Mycobacterium tuberculosis Rv2028c Universal stress protein Rv2028c [P9WFD9]

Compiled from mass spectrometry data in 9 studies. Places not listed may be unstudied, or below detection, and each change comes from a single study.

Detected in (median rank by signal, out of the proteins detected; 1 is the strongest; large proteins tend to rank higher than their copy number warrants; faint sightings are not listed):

- cultured cells [#620 of 2100 (9 studies, middle half 370 to 940)]

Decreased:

- corramycin (0.125x MIC, 5 d) vs DMSO [Mycobacterium tuberculosis H37Ra cells grown in 7H9 medium with OADC]: 2x (n=4)
- acid stress pH 4.5 vs pH 6.5 [cell lysate of Mycobacterium tuberculosis clinical isolate S169 cultures]: 10x (n=3)